# Danio rerio ccnyl1, Cyclin-Y-like protein 1 [Q08CI4]

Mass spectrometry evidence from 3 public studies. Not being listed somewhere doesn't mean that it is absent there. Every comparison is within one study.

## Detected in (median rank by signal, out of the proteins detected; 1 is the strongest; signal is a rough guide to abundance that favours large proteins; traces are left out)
retina; rank 510 of 1300 (1 study)
brain; rank 430 of 800 (1 study)
embryo; rank 4800 of 7700 (1 study)